## LEMD3, Uncharacterized protein, Bos taurus [E1BIJ4]

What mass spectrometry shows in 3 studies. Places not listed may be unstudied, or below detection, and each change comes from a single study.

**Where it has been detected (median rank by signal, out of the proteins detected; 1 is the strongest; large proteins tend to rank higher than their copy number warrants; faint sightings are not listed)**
* cumulus cells	#1400 of 2100 (1 study)
* testis	#2900 of 4400 (1 study)
* myoblasts	#3100 of 4800 (1 study)